Title: MSMEG_4303 (Methyltransferase), Mycolicibacterium smegmatis

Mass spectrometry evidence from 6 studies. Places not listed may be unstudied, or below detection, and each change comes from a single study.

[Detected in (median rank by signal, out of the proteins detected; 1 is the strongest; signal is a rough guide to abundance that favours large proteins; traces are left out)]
- cultured cells  #470 of 3200 (6 studies, 55 to 1200)

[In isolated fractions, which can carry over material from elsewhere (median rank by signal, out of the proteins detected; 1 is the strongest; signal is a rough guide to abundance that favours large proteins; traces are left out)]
- cultured cells, ribosomes  #140 of 3100 (1 study)

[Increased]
- Mycolicibacterium smegmatis mc2155 wild-type cultures; zinc-limited vs zinc-replete medium: quantified only in WT zinc-limited (n=3)
- Mycolicibacterium smegmatis wild-type cells grown to mid-log phase in 7H9 medium; riboflavin supplementation vs none: 1.9x (n=3)